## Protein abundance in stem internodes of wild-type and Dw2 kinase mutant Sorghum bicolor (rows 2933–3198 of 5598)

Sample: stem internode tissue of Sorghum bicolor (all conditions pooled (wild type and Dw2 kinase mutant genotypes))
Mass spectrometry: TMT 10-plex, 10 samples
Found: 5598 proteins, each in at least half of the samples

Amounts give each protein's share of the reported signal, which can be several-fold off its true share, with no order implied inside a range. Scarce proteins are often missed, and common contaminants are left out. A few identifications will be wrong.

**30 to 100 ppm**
Sobic.001G020000.2, Arabidopsis cleavage and polyadenylation specificity factor 100 Rice metallo-beta-lactamase, putative, expressed
Sobic.001G039700.1, Arabidopsis transcript elongation factor IIS Rice transcription elongation factor protein, putative, expressed
Sobic.001G039900.1, Arabidopsis RNA-binding KH domain-containing protein Rice KH domain containing protein, putative, expressed
Sobic.001G043400.1, Arabidopsis Plant protein of unknown function (DUF639) Rice expressed protein
Sobic.001G046800.2, Arabidopsis Cupredoxin superfamily protein Rice plastocyanin-like domain containing protein, putative, expressed
Sobic.001G048832.1, Arabidopsis Uncharacterised protein family (UPF0041) Rice UPF0041 domain containing protein, putative, expressed
Sobic.001G067900.1, Arabidopsis associated protein 19 Rice clathrin adaptor complex small chain domain containing protein, expressed
Sobic.001G073150.1, Arabidopsis flavodoxin family protein / radical SAM domain-containing protein Rice methyltransferase, putative, expressed
Sobic.001G080800.1, Arabidopsis 2-oxoglutarate (2OG) and Fe(II)-dependent oxygenase superfamily protein Rice oxidoreductase, putative, expressed
Sobic.001G088500.1, Arabidopsis Tetratricopeptide repeat (TPR)-like superfamily protein Rice tetratricopeptide repeat domain containing protein, expressed
Sobic.001G093300.1, Arabidopsis emp24/gp25L/p24 family/GOLD family protein Rice emp24/gp25L/p24 family protein, putative, expressed
Sobic.001G103000.2, Arabidopsis Core-2/I-branching beta-1,6-N-acetylglucosaminyltransferase family protein Rice DNA binding protein, putative, expressed
Sobic.001G110300.1, Arabidopsis Protein of unknown function DUF106, transmembrane Rice fb27, putative, expressed
Sobic.001G115300.5, Arabidopsis RNA-binding (RRM/RBD/RNP motifs) family protein Rice RNA recognition motif containing protein, putative, expressed
Sobic.001G140700.1, Arabidopsis Pyruvate kinase family protein Rice pyruvate kinase, putative, expressed
Sobic.001G144600.1, Arabidopsis PLANT HOMOLOGOUS TO PARAFIBROMIN Rice parafibromin, putative, expressed
Sobic.001G172000.1, Arabidopsis mitochondrial import receptor subunit TOM5 homolog Rice expressed protein
Sobic.001G178300.3, Arabidopsis DNA-binding protein, putative Rice DNA-binding protein, putative, expressed
Sobic.001G193600.1, Arabidopsis methionine gamma-lyase Rice cystathionine gamma-synthase, putative, expressed
Sobic.001G199500.1, Arabidopsis DNAJ heat shock N-terminal domain-containing protein Rice heat shock protein DnaJ, putative, expressed
Sobic.001G204100.1, Arabidopsis Ribosomal protein S18 Rice ribosomal protein S18 containing protein, expressed
Sobic.001G213400.1, Arabidopsis Metal-dependent phosphohydrolase Rice HD domain containing protein 2, putative, expressed
Sobic.001G217100.1, Arabidopsis dsRNA-binding protein 2 Rice double-stranded RNA binding motif containing protein, expressed
Sobic.001G260400.1, Arabidopsis Transcription factor TFIIE, alpha subunit Rice transcription initiation factor, putative, expressed
Sobic.001G261585.1, Arabidopsis like heterochromatin protein (LHP1) Rice chromo domain-containing protein LHP1, putative, expressed
Sobic.001G261597.1, Arabidopsis RAB GTPase homolog A4A Rice ras-related protein, putative, expressed
Sobic.001G261900.2, Arabidopsis Nucleotidyltransferase family protein Rice expressed protein
Sobic.001G364500.1, Arabidopsis methionine sulfoxide reductase B 2 Rice peptide methionine sulfoxide reductase msrB, putative, expressed
Sobic.001G372600.1, Arabidopsis NAD(P)-binding Rossmann-fold superfamily protein Rice DVR, putative, expressed
Sobic.001G382800.2, Arabidopsis non-intrinsic ABC protein 7 Rice ABC transporter, ATP-binding protein, putative, expressed
Sobic.001G384700.2, Arabidopsis Zinc finger (CCCH-type) family protein / RNA recognition motif (RRM)-containing protein Rice RNA-binding zinc finger protein, putative, expressed
Sobic.001G395100.2, Arabidopsis P-loop containing nucleoside triphosphate hydrolases superfamily protein Rice DEAD-box ATP-dependent RNA helicase, putative, expressed
Sobic.001G405900.1, Arabidopsis RAN binding protein 1 Rice ranBP1 domain containing protein, expressed
Sobic.001G420400.2, Arabidopsis Class II aminoacyl-tRNA and biotin synthetases superfamily protein Rice tRNA synthetases class II domain containing protein, expressed
Sobic.001G423700.2, Arabidopsis splicing factor PWI domain-containing protein Rice
Sobic.001G426200.1
Sobic.001G432800.2, Arabidopsis phosphoenolpyruvate carboxykinase 1 Rice phosphoenolpyruvate carboxykinase, putative, expressed
Sobic.001G435900.1, Arabidopsis Rice expressed protein
Sobic.001G462100.3, Arabidopsis WPP domain protein 2 Rice MFP1 attachment factor 1, putative, expressed
Sobic.001G464500.1, Arabidopsis Ubiquitin system component Cue protein Rice CUE domain containing protein, expressed
Sobic.001G465300.1, Arabidopsis cyclin-related Rice splicing factor, putative, expressed
Sobic.001G469600.1, Arabidopsis polyol/monosaccharide transporter 5 Rice transporter family protein, putative, expressed
Sobic.001G489400.1, Arabidopsis Rice 3-dehydroquinate synthase, putative, expressed
Sobic.001G501900.2, Arabidopsis appr-1-p processing enzyme family protein Rice appr-1-p processing enzyme family protein, putative, expressed
Sobic.001G516000.1, Arabidopsis basic chitinase Rice CHIT16 - Chitinase family protein precursor, expressed
Sobic.001G518700.1, Arabidopsis low-molecular-weight cysteine-rich 69 Rice DEF7 - Defensin and Defensin-like DEFL family, expressed
Sobic.001G521500.1, Arabidopsis glucan synthase-like 12 Rice 1,3-beta-glucan synthase component domain containing protein, expressed
Sobic.001G529700.1, Arabidopsis Subtilase family protein Rice OsSub25 - Putative Subtilisin homologue, expressed
Sobic.001G537800.1, Arabidopsis SNF7 family protein Rice SNF7 domain containing protein, putative, expressed
Sobic.002G038300.1, Arabidopsis chloroplast RNA-binding protein 33 Rice RNA recognition motif containing protein, putative, expressed
Sobic.002G047700.1, Arabidopsis Protein kinase family protein Rice CK1_CaseinKinase_1a.6 - CK1 includes the casein kinase 1 kinases, expressed
Sobic.002G072300.1, Arabidopsis Survival protein SurE-like phosphatase/nucleotidase Rice 5-nucleotidase surE, putative, expressed
Sobic.002G082000.1, Arabidopsis Galactose oxidase/kelch repeat superfamily protein Rice kelch repeat protein, putative, expressed
Sobic.002G083800.1, Arabidopsis SNF7 family protein Rice SNF7 domain containing protein, putative, expressed
Sobic.002G109100.1
Sobic.002G112100.1, Arabidopsis DEA(D/H)-box RNA helicase family protein Rice DEAD-box ATP-dependent RNA helicase, putative, expressed
Sobic.002G128600.1, Arabidopsis alpha/beta-Hydrolases superfamily protein Rice lecithin:cholesterol acyltransferase, putative, expressed
Sobic.002G131700.1, Arabidopsis 31-kDa RNA binding protein Rice RNA recognition motif containing protein, putative, expressed
Sobic.002G161900.1, Arabidopsis LRR and NB-ARC domains-containing disease resistance protein Rice NBS-LRR disease resistance protein, putative, expressed
Sobic.002G165800.1, Arabidopsis sequence-specific DNA binding transcription factors
Sobic.002G190900.1, Arabidopsis Rice expressed protein
Sobic.002G202300.2, Arabidopsis golgi snare 11 Rice vesicle transport v-SNARE protein, putative, expressed
Sobic.002G222500.1, Arabidopsis lysm domain GPI-anchored protein 1 precursor Rice lysM domain-containing GPI-anchored protein precursor, putative, expressed
Sobic.002G228200.1, Arabidopsis alpha/beta-Hydrolases superfamily protein Rice gibberellin receptor GID1L2, putative, expressed
Sobic.002G259800.2, Arabidopsis hydroxyproline-rich glycoprotein family protein Rice hydroxyproline-rich glycoprotein family protein, putative, expressed
Sobic.002G261700.1, Arabidopsis ARM repeat superfamily protein Rice expressed protein
Sobic.002G268100.1, Arabidopsis DEAD box RNA helicase (PRH75) Rice DEAD-box ATP-dependent RNA helicase 7, putative, expressed
Sobic.002G281600.1, Arabidopsis Alba DNA/RNA-binding protein Rice protein of unknown function domain containing protein, expressed
Sobic.002G281800.2, Arabidopsis Thioredoxin superfamily protein Rice expressed protein
Sobic.002G295500.1, Arabidopsis mediator subunit 8 Rice expressed protein
Sobic.002G301300.1, Arabidopsis SNF7 family protein Rice SNF7 domain containing protein, putative, expressed
Sobic.002G312400.1, Arabidopsis Protein of unknown function (DUF300) Rice domain of unknown function domain containing protein, expressed
Sobic.002G318600.1, Arabidopsis RNA-binding (RRM/RBD/RNP motifs) family protein Rice RNA recognition motif containing protein, putative, expressed
Sobic.002G343000.4, Arabidopsis Rice expressed protein
Sobic.002G343500.1, Arabidopsis calmodulin-domain protein kinase 7 Rice CAMK_CAMK_like.34 - CAMK includes calcium/calmodulin depedent protein kinases, expressed
Sobic.002G352700.1, Arabidopsis Target SNARE coiled-coil domain protein Rice expressed protein
Sobic.002G371100.1, Arabidopsis Ribosomal protein S3 family protein Rice 40S ribosomal protein S3-1, putative, expressed
Sobic.002G376300.1, Arabidopsis Ankyrin repeat family protein Rice FYVE zinc finger family protein, expressed
Sobic.002G390600.1, Arabidopsis novel plant snare 13 Rice sec20 domain containing protein, expressed
Sobic.002G393700.2, Arabidopsis Calcium-dependent lipid-binding (CaLB domain) family protein Rice expressed protein
Sobic.002G396300.1, Arabidopsis DegP protease 10 Rice OsDegp7 - Putative Deg protease homologue, expressed
Sobic.002G396400.1, Arabidopsis Glycoprotein membrane precursor GPI-anchored Rice uncharacterized GPI-anchored protein At5g19240 precursor, putative, expressed
Sobic.002G403700.2, Arabidopsis binding Rice condensin complex subunit 1, putative, expressed
Sobic.002G422500.1, Arabidopsis NAD(P)-binding Rossmann-fold superfamily protein Rice short-chain dehydrogenase/reductase, putative, expressed
Sobic.002G429800.1, Arabidopsis Plant protein of unknown function (DUF828) Rice expressed protein
Sobic.003G002400.1, Arabidopsis DNAJ heat shock family protein Rice dnaJ domain containing protein, expressed
Sobic.003G004300.1, Arabidopsis RNA-binding KH domain-containing protein Rice KH domain containing protein, putative, expressed
Sobic.003G017500.1, Arabidopsis tetratricopetide-repeat thioredoxin-like 3 Rice TTL1, putative, expressed
Sobic.003G023300.1, Arabidopsis Alg9-like mannosyltransferase family Rice Alg9-like mannosyltransferase protein, putative, expressed
Sobic.003G023800.1, Arabidopsis Peptide-N4-(N-acetyl-beta-glucosaminyl)asparagine amidase A protein Rice peptide-N4-asparagine amidase A, putative, expressed
Sobic.003G083500.1, Arabidopsis leucine-rich repeat transmembrane protein kinase family protein Rice inactive receptor kinase At2g26730 precursor, putative, expressed
Sobic.003G094600.1, Arabidopsis Glycosyltransferase family 61 protein Rice glycosyltransferase protein, putative, expressed
Sobic.003G104700.2, Arabidopsis Rer1 family protein Rice Rer1 protein, putative, expressed
Sobic.003G107600.1, Arabidopsis C-8,7 sterol isomerase Rice 3-beta-hydroxysteroid-Delta-isomerase, putative, expressed
Sobic.003G124200.1, Arabidopsis Phenazine biosynthesis PhzC/PhzF protein Rice phenazine biosynthesis protein, putative, expressed
Sobic.003G142100.1, Arabidopsis beta-xylosidase 2 Rice beta-D-xylosidase, putative, expressed
Sobic.003G145900.1, Arabidopsis Phospholipid/glycerol acyltransferase family protein Rice acyltransferase, putative, expressed
Sobic.003G155100.1, Arabidopsis binding Rice suppressor of Mek, putative, expressed
Sobic.003G160700.1, Arabidopsis ralf-like 33 Rice RALFL7 - Rapid ALkalinization Factor RALF family protein precursor, expressed
Sobic.003G161500.3, Arabidopsis respiratory burst oxidase homologue D Rice respiratory burst oxidase, putative, expressed
Sobic.003G168800.1, Arabidopsis photosystem II reaction center protein H Rice photosystem II reaction center protein H, putative, expressed
Sobic.003G196900.1, Arabidopsis alpha/beta-Hydrolases superfamily protein Rice esterase/lipase/thioesterase, putative, expressed
Sobic.003G206600.1, Arabidopsis CASC3/Barentsz eIF4AIII binding Rice glycine-rich protein, putative, expressed
Sobic.003G216700.2, Arabidopsis Acyl-CoA N-acyltransferases (NAT) superfamily protein Rice acetyltransferase, GNAT family, putative, expressed
Sobic.003G217100.1, Arabidopsis Integral membrane Yip1 family protein Rice Yip1 domain containing protein, expressed
Sobic.003G231100.2, Arabidopsis Chaperone DnaJ-domain superfamily protein Rice dnaJ domain containing protein, expressed
Sobic.003G247200.1, Arabidopsis Transcriptional coactivator/pterin dehydratase Rice pterin-4-alpha-carbinolamine dehydratase, putative, expressed
Sobic.003G259400.1, Arabidopsis P-loop containing nucleoside triphosphate hydrolases superfamily protein Rice katanin p60 ATPase-containing subunit, putative, expressed
Sobic.003G265400.1, Arabidopsis Pyridoxal-5\-phosphate-dependent enzyme family protein Rice threonine synthase, chloroplast precursor, putative, expressed
Sobic.003G286200.1, Arabidopsis Rice expressed protein
Sobic.003G302900.1, Arabidopsis transcriptional regulator family protein Rice transcriptional regulator family protein, putative, expressed
Sobic.003G303900.2, Arabidopsis AMP-dependent synthetase and ligase family protein Rice AMP-binding enzyme, putative, expressed
Sobic.003G309400.1, Arabidopsis Subtilase family protein Rice OsSub4 - Putative Subtilisin homologue, expressed
Sobic.003G311500.1, Arabidopsis dsRNA-binding protein 2 Rice double-stranded RNA binding motif containing protein, expressed
Sobic.003G338500.1, Arabidopsis Endoplasmic reticulum vesicle transporter protein Rice endoplasmic reticulum-Golgi intermediate compartment protein 3, putative, expressed
Sobic.003G349000.1, Arabidopsis P-loop containing nucleoside triphosphate hydrolases superfamily protein Rice ruvB-like, putative, expressed
Sobic.003G355400.1, Arabidopsis NAD(P)-linked oxidoreductase superfamily protein Rice oxidoreductase, aldo/keto reductase family protein, putative, expressed
Sobic.003G356500.1
Sobic.003G363800.2, Arabidopsis Ribosomal protein L1p/L10e family Rice L1P family of ribosomal proteins domain containing protein, expressed
Sobic.003G367800.1, Arabidopsis BolA-like family protein Rice bolA, putative, expressed
Sobic.003G375200.1, Arabidopsis mitotic checkpoint family protein Rice mitotic checkpoint family protein, putative, expressed
Sobic.003G384300.1, Arabidopsis Zinc-binding dehydrogenase family protein Rice NADP-dependent oxidoreductase, putative, expressed
Sobic.003G421201.1, Arabidopsis Hexokinase Rice hexokinase, putative, expressed
Sobic.004G001400.1, Arabidopsis E3 ubiquitin ligase SCF complex subunit SKP1/ASK1 family protein Rice Skp1 family, dimerisation domain containing protein, expressed
Sobic.004G002500.1, Arabidopsis Ribosomal protein S5 family protein Rice ribosomal protein, putative, expressed
Sobic.004G005200.1, Arabidopsis TMPIT-like protein Rice transmembrane protein 120A, putative, expressed
Sobic.004G033100.1, Arabidopsis FKBP12 interacting protein 37 Rice FKBP12-interacting protein of 37 kDa, putative, expressed
Sobic.004G034300.1, Arabidopsis Transducin family protein / WD-40 repeat family protein Rice transducin family protein, putative, expressed
Sobic.004G034500.1, Arabidopsis Ribosomal protein L3 family protein Rice ribosomal protein L3, putative, expressed
Sobic.004G048800.1, Arabidopsis RNA helicase, ATP-dependent, SK12/DOB1 protein Rice DSHCT domain containing protein, expressed
Sobic.004G055500.1, Arabidopsis myo-inositol monophosphatase like 1 Rice inositol-1-monophosphatase, putative, expressed
Sobic.004G079200.1, Arabidopsis Chaperone DnaJ-domain superfamily protein Rice heat shock protein DnaJ, putative, expressed
Sobic.004G103700.1, Arabidopsis Ribosomal protein L16p/L10e family protein Rice ribosomal protein, putative, expressed
Sobic.004G106600.1, Arabidopsis UDP-Glycosyltransferase superfamily protein Rice UDP-glucoronosyl and UDP-glucosyl transferase domain containing protein, expressed
Sobic.004G114800.1, Arabidopsis thylakoid rhodanese-like Rice expressed protein
Sobic.004G120100.1, Arabidopsis catalytics
Sobic.004G135400.1, Arabidopsis Rice expressed protein
Sobic.004G150200.1, Arabidopsis Rice expressed protein
Sobic.004G167100.2, Arabidopsis protein binding
Sobic.004G170200.1, Arabidopsis Pyridoxal phosphate (PLP)-dependent transferases superfamily protein Rice decarboxylase, putative, expressed
Sobic.004G182800.1, Arabidopsis glutathione S-transferase (class zeta) 2 Rice glutathione S-transferase, putative, expressed
Sobic.004G196300.1, Arabidopsis RAB GTPase homolog B1C Rice ras-related protein, putative, expressed
Sobic.004G199700.1, Arabidopsis ARM-repeat/Tetratricopeptide repeat (TPR)-like protein Rice expressed protein
Sobic.004G204900.3, Arabidopsis glucose-6-phosphate dehydrogenase 6 Rice glucose-6-phosphate 1-dehydrogenase, cytoplasmic isoform, putative, expressed
Sobic.004G206300.1, Arabidopsis Rice pre-mRNA-splicing factor ISY1, putative, expressed
Sobic.004G211833.1, Arabidopsis cytochrome C oxidase 6B Rice cytochrome c oxidase subunit, putative, expressed
Sobic.004G212700.1, Arabidopsis CAP-binding protein 20 Rice RNA recognition motif containing protein, putative, expressed
Sobic.004G225500.1, Arabidopsis BolA-like family protein Rice bolA, putative, expressed
Sobic.004G238200.1, Arabidopsis P-loop containing nucleoside triphosphate hydrolases superfamily protein Rice arsenical pump-driving ATPase, putative, expressed
Sobic.004G240800.1, Arabidopsis Protein kinase superfamily protein Rice protein kinase domain containing protein, expressed
Sobic.004G247300.1, Arabidopsis plasmodesmata-located protein 7 Rice cysteine-rich repeat secretory protein precursor, putative, expressed
Sobic.004G252100.1, Arabidopsis Ribosomal protein L7Ae/L30e/S12e/Gadd45 family protein Rice ribosomal protein L7Ae, putative, expressed
Sobic.004G254300.1, Arabidopsis FASCICLIN-like arabinogalactan 2 Rice fasciclin-like arabinogalactan precursor protein, putative, expressed
Sobic.004G259101.1, Arabidopsis Immunoglobulin E-set superfamily protein Rice rho GDP-dissociation inhibitor 1, putative, expressed
Sobic.004G266000.1, Arabidopsis Adenine nucleotide alpha hydrolases-like superfamily protein Rice universal stress protein domain containing protein, putative, expressed
Sobic.004G272200.2, Arabidopsis SCAMP family protein Rice secretory carrier-associated membrane protein, putative, expressed
Sobic.004G285900.4, Arabidopsis high mobility group B4 Rice HMG1/2, putative, expressed
Sobic.004G286700.2, Arabidopsis GDSL-like Lipase/Acylhydrolase superfamily protein Rice GDSL-like lipase/acylhydrolase, putative, expressed
Sobic.004G309300.1, Arabidopsis nitrite reductase 1 Rice ferredoxin--nitrite reductase, putative, expressed
Sobic.004G323600.1
Sobic.004G335800.1, Arabidopsis ribosomal protein L9 Rice ribosomal L9, putative, expressed
Sobic.004G355500.1, Arabidopsis replicon protein A2 Rice RPA2A - Putative single-stranded DNA binding complex subunit 2, expressed
Sobic.005G021900.1, Arabidopsis Rice expressed protein
Sobic.005G040900.1, Arabidopsis RING/U-box superfamily protein Rice zinc finger, C3HC4 type domain containing protein, expressed
Sobic.005G110544.1, Arabidopsis chaperone protein dnaJ-related Rice expressed protein
Sobic.005G155800.1, Arabidopsis ARP2/3 complex 16 kDa subunit (p16-Arc) Rice actin polymerization factor, putative, expressed
Sobic.005G160200.1, Arabidopsis MALE GAMETOPHYTE DEFECTIVE 2 Rice sialyltransferase family domain containing protein, expressed
Sobic.005G184300.1, Arabidopsis Seryl-tRNA synthetase Rice seryl-tRNA synthetase, putative, expressed
Sobic.005G187500.1, Arabidopsis GRF1-interacting factor 3 Rice GRF-interacting factor 2, putative, expressed
Sobic.005G195800.1, Arabidopsis U2 snRNP auxilliary factor, large subunit, splicing factor Rice RNA recognition motif containing protein, expressed
Sobic.005G204700.1, Arabidopsis Pectin lyase-like superfamily protein Rice polygalacturonase, putative, expressed
Sobic.005G222200.1, Arabidopsis ATP-citrate lyase A-3 Rice ATP-grasp domain containing protein, expressed
Sobic.006G002400.1, Arabidopsis fatty acid amide hydrolase Rice amidase family protein, putative, expressed
Sobic.006G003300.1, Arabidopsis P-loop containing nucleoside triphosphate hydrolases superfamily protein Rice adenylate kinase, putative, expressed
Sobic.006G008700.2
Sobic.006G047900.1, Arabidopsis dynamin-related protein 3A Rice dynamin family protein, putative, expressed
Sobic.006G049100.2, Arabidopsis Rice expressed protein
Sobic.006G058300.1, Arabidopsis Rice expressed protein
Sobic.006G084400.1, Arabidopsis thylakoidal ascorbate peroxidase Rice OsAPx7 - Stromal Ascorbate Peroxidase encoding gene 5,8, expressed
Sobic.006G094100.1, Arabidopsis Rice expressed protein
Sobic.006G095400.1, Arabidopsis FK506 BINDING PROTEIN 53 Rice peptidyl-prolyl cis-trans isomerase, FKBP-type, putative, expressed
Sobic.006G099800.1, Arabidopsis signal recognition particle 19 kDa protein, putative / SRP19, putative Rice signal recognition particle 19 kDa protein, putative, expressed
Sobic.006G101800.3, Arabidopsis Myosin heavy chain-related protein Rice synaptonemal complex protein 2, putative, expressed
Sobic.006G120900.2, Arabidopsis isocitrate dehydrogenase 1 Rice dehydrogenase, putative, expressed
Sobic.006G177300.1, Arabidopsis alpha-L-fucosidase 1 Rice ATFUC1, putative, expressed
Sobic.006G196900.2, Arabidopsis AT hook motif DNA-binding family protein Rice AT hook motif domain containing protein, expressed
Sobic.006G197300.1, Arabidopsis Rice expressed protein
Sobic.006G198600.1, Arabidopsis Transducin family protein / WD-40 repeat family protein Rice WD domain, G-beta repeat domain containing protein, expressed
Sobic.006G213800.1, Arabidopsis short-chain dehydrogenase-reductase B Rice oxidoreductase, short chain dehydrogenase/reductase family protein, putative, expressed
Sobic.006G216600.1, Arabidopsis ribosomal protein 1 Rice ribosomal protein L3, putative, expressed
Sobic.006G225300.1, Arabidopsis peroxin 22 Rice expressed protein
Sobic.006G230400.2, Arabidopsis diacylglycerol kinase 5 Rice diacylglycerol kinase, putative, expressed
Sobic.006G269800.1, Arabidopsis transcription factor-related Rice TFIIH basal transcription factor complex p52 subunit, putative, expressed
Sobic.006G276900.1, Arabidopsis Rice expressed protein
Sobic.006G281400.2, Arabidopsis chromatin remodeling 24 Rice SNF2 family N-terminal domain containing protein, expressed
Sobic.007G000700.1, Arabidopsis Plasma-membrane choline transporter family protein Rice choline transporter-related, putative, expressed
Sobic.007G009700.1, Arabidopsis nucleic acid binding
Sobic.007G013900.2, Arabidopsis Rice rickettsia 17 kDa surface antigen family protein, expressed
Sobic.007G022700.1, Arabidopsis Proteasome component (PCI) domain protein Rice proteasome subunit, putative, expressed
Sobic.007G026300.1, Arabidopsis Pre-mRNA splicing Prp18-interacting factor Rice pre-mRNA-splicing factor SLU7, putative, expressed
Sobic.007G043600.1, Arabidopsis Small nuclear ribonucleoprotein family protein Rice LSM domain containing protein, expressed
Sobic.007G044300.1, Arabidopsis nitrate transporter 1.1 Rice peptide transporter PTR2, putative, expressed
Sobic.007G053100.1, Arabidopsis Amino acid permease family protein Rice amino acid permease family protein, putative, expressed
Sobic.007G053500.2, Arabidopsis Mob1/phocein family protein Rice mps one binder kinase activator-like 1A, putative, expressed
Sobic.007G065500.1, Arabidopsis glucose-6-phosphate/phosphate translocator 2 Rice phosphate/phosphate translocator, putative, expressed
Sobic.007G113900.1, Arabidopsis Reticulon family protein Rice reticulon domain containing protein, putative, expressed
Sobic.007G114700.7, Arabidopsis Mitochondrial transcription termination factor family protein Rice mTERF domain containing protein, expressed
Sobic.007G131000.2, Arabidopsis dynamin-like 3 Rice dynamin-2B, putative, expressed
Sobic.007G140200.2, Arabidopsis temperature-induced lipocalin Rice OsTIL-2 Temperature-induced lipocalin-2, expressed
Sobic.007G143500.5, Arabidopsis Splicing factor 3B subunit 5/RDS3 complex subunit 10 Rice splicing factor 3B subunit 5, putative, expressed
Sobic.007G152400.1, Arabidopsis Translation initiation factor IF6 Rice eukaryotic translation initiation factor 6, putative, expressed
Sobic.007G180000.2, Arabidopsis nucleotide binding
Sobic.007G182500.3, Arabidopsis Basic-leucine zipper (bZIP) transcription factor family protein Rice bZIP family transcription factor, putative, expressed
Sobic.007G183700.1, Arabidopsis RNA-binding protein Rice la domain containing protein, expressed
Sobic.007G189000.2, Arabidopsis Rice ubiquitin thioesterase otubain-like, putative, expressed
Sobic.007G192300.1, Arabidopsis Peroxidase superfamily protein Rice peroxidase precursor, putative, expressed
Sobic.007G207400.4, Arabidopsis serine/threonine phosphatase 7 Rice Ser/Thr protein phosphatase family protein, putative, expressed
Sobic.007G208600.1, Arabidopsis plant intracellular ras group-related LRR 4 Rice leucine rich repeat containing protein, expressed
Sobic.007G225100.1, Arabidopsis methyl-CPG-binding domain 8 Rice ZOS8-09 - C2H2 zinc finger protein, expressed
Sobic.008G002000.1, Arabidopsis Phosphoinositide-specific phospholipase C family protein Rice phospholipase C, putative, expressed
Sobic.008G022000.2, Arabidopsis gamma-tocopherol methyltransferase Rice Cyclopropane-fatty-acyl-phospholipid synthase, putative, expressed
Sobic.008G024800.1, Arabidopsis FRAGILE HISTIDINE TRIAD Rice histidine triad family protein, putative, expressed
Sobic.008G034600.5, Arabidopsis Rice protein kinase PKN/PRK1, effector, putative, expressed
Sobic.008G042600.1, Arabidopsis alpha-1,3-mannosyl-glycoprotein beta-1,2-N-acetylglucosaminyltransferase, putative Rice N-acetylglucosaminyltransferase I, putative, expressed
Sobic.008G046500.1, Arabidopsis calcineurin B-like 3 Rice calcineurin B, putative, expressed
Sobic.008G047600.1, Arabidopsis Protein of unknown function (DUF793) Rice expressed protein
Sobic.008G063100.1, Arabidopsis thioredoxin M-type 4 Rice thioredoxin, putative, expressed
Sobic.008G084100.1, Arabidopsis adenylate kinase 1 Rice adenylate kinase, putative, expressed
Sobic.008G101600.1, Arabidopsis NagB/RpiA/CoA transferase-like superfamily protein Rice initiation factor 2 subunit family domain containing protein, expressed
Sobic.008G102600.1, Arabidopsis Rice expressed protein
Sobic.008G116500.1, Arabidopsis plus-3 domain-containing protein Rice plus-3 domain containing protein, expressed
Sobic.008G160700.1
Sobic.008G169200.1, Arabidopsis Rice SRP40, C-terminal domain containing protein, expressed
Sobic.009G025800.1, Arabidopsis tetraspanin3 Rice tetraspanin family protein, putative, expressed
Sobic.009G026101.1, Arabidopsis Nucleotide-diphospho-sugar transferases superfamily protein Rice glycosyltransferase family 43 protein, putative, expressed
Sobic.009G049400.1, Arabidopsis P-loop containing nucleoside triphosphate hydrolases superfamily protein Rice ATKINESIN-13A/KINESIN-13A, putative, expressed
Sobic.009G101200.1, Arabidopsis Tetratricopeptide repeat (TPR)-like superfamily protein Rice expressed protein
Sobic.009G125900.1, Arabidopsis Protein of unknown function (DUF288) Rice expressed protein
Sobic.009G161500.1, Arabidopsis Rice
Sobic.009G178200.1, Arabidopsis NADH:cytochrome B5 reductase 1 Rice NADH-cytochrome b5 reductase, putative, expressed
Sobic.009G190200.1, Arabidopsis kow domain-containing transcription factor 1 Rice retrotransposon, putative, centromere-specific, expressed
Sobic.009G191800.5, Arabidopsis mitochondrially targeted single-stranded DNA binding protein Rice single-stranded DNA-binding protein, putative, expressed
Sobic.009G228900.2, Arabidopsis 3\-5\-exoribonuclease family protein Rice exosome complex exonuclease, putative, expressed
Sobic.009G231100.1, Arabidopsis Nucleotide-diphospho-sugar transferases superfamily protein Rice 3-deoxy-manno-octulosonate cytidylyltransferase, putative, expressed
Sobic.009G233900.1, Arabidopsis 6-phosphogluconate dehydrogenase family protein Rice dehydrogenase, putative, expressed
Sobic.009G247100.1, Arabidopsis serine carboxypeptidase-like 50 Rice OsSCP31 - Putative Serine Carboxypeptidase homologue, expressed
Sobic.009G249000.1, Arabidopsis calcium-dependent protein kinase 6 Rice CAMK_CAMK_like.5 - CAMK includes calcium/calmodulin depedent protein kinases, expressed
Sobic.009G251800.1, Arabidopsis Leucine-rich repeat protein kinase family protein Rice inactive receptor kinase At2g26730 precursor, putative, expressed
Sobic.010G001600.1, Arabidopsis homogentisate 1,2-dioxygenase Rice homogentisate 1,2-dioxygenase, putative, expressed
Sobic.010G004400.1, Arabidopsis septum site-determining protein (MIND) Rice septum site-determining protein minD, putative, expressed
Sobic.010G017800.1, Arabidopsis LMBR1-like membrane protein Rice LMBR1 integral membrane protein, putative, expressed
Sobic.010G059000.3, Arabidopsis ENTH/ANTH/VHS superfamily protein Rice ANTH/ENTH domain containing protein, putative, expressed
Sobic.010G076800.1
Sobic.010G095100.1, Arabidopsis Auxin efflux carrier family protein Rice auxin efflux carrier component, putative, expressed
Sobic.010G095700.1, Arabidopsis Rice DCN1-like protein 2, putative, expressed
Sobic.010G116600.1, Arabidopsis SMAD/FHA domain-containing protein Rice FHA domain containing protein, putative, expressed
Sobic.010G148932.1, Arabidopsis HEAT repeat-containing protein Rice HEAT repeat family protein, putative, expressed
Sobic.010G191800.2, Arabidopsis C2 calcium/lipid-binding plant phosphoribosyltransferase family protein Rice anthranilate phosphoribosyltransferase, putative, expressed
Sobic.010G199600.1, Arabidopsis nudix hydrolase homolog 2 Rice hydrolase, NUDIX family, domain containing protein, expressed
Sobic.010G199700.1, Arabidopsis STRUBBELIG-receptor family 8 Rice STRUBBELIG-RECEPTOR FAMILY 7 precursor, putative, expressed
Sobic.010G199800.1, Arabidopsis plant UBX domain containing protein 4 Rice UBA and UBX domain-containing protein, putative, expressed
Sobic.010G216300.1, Arabidopsis dihydrodipicolinate synthase 1 Rice dihydrodipicolinate synthase, chloroplast precursor, putative, expressed
Sobic.010G224700.2, Arabidopsis toprim domain-containing protein Rice toprim domain-containing protein, putative, expressed
Sobic.010G233000.2, Arabidopsis Zinc finger C-x8-C-x5-C-x3-H type family protein Rice zinc finger C-x8-C-x5-C-x3-H type family protein, expressed
Sobic.010G269100.3, Arabidopsis RING/FYVE/PHD zinc finger superfamily protein Rice zinc finger family protein, putative, expressed
Sobic.010G269600.1, Arabidopsis RNA-binding (RRM/RBD/RNP motifs) family protein Rice RNA recognition motif containing protein, expressed